SAOUHSC_02619, ABC transporter domain-containing protein in Staphylococcus aureus

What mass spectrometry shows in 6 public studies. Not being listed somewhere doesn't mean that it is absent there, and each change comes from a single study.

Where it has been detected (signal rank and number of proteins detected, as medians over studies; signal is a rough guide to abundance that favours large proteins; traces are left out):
• cultured cells  no. 800 of 1500 (5 studies, 580 to 1000)

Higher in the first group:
• ciprofloxacin-resistant Staphylococcus aureus (strain NCTC 8325 background); A549 cell infection environment vs TSB medium: 2.1-fold (n=3)
• ciprofloxacin-sensitive Staphylococcus aureus (strain NCTC 8325 background); A549 cell infection environment vs TSB medium: 1.5-fold (n=3)

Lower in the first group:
• Staphylococcus aureus USA300 JE2 strains grown in Mueller-Hinton broth; monensin-resistant mutant 3 vs susceptible parent strain: 1.4-fold (n=2)
• Staphylococcus aureus USA300 JE2 strains grown in Mueller-Hinton broth; monensin-resistant mutant 4 vs susceptible parent strain: 1.4-fold (n=2)
• Staphylococcus aureus NCTC 8325 cultures in exponential growth phase; 3.13 µM I16 vs DMSO, exponential phase: 1.7-fold (n=3)
• Staphylococcus aureus NCTC 8325 cultures in stationary growth phase; 3.13 µM I16 vs DMSO, stationary phase: 1.9-fold (n=3)